# anon-EST:Posey268, RE33981p in Drosophila melanogaster

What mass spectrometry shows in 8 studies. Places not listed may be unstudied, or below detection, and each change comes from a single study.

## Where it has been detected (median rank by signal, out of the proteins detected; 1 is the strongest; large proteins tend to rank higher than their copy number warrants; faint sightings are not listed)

• testis [no. 1700 of 5700 (1 study)]
• head [no. 2200 of 5300 (3 studies, 1900 to 2300)]
• prepupa [no. 2800 of 6900 (1 study)]
• larva [no. 3000 of 5100 (2 studies, 2500 to 3400)]

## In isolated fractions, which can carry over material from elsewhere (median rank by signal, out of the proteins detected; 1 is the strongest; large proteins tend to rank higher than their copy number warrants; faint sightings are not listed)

• Kc167 cells, nucleus [no. 210 of 3600 (1 study)]

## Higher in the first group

• P. entomophila infection (16 h) vs uninfected — dissected guts of adult female Drosophila melanogaster — 1.7x (n=5)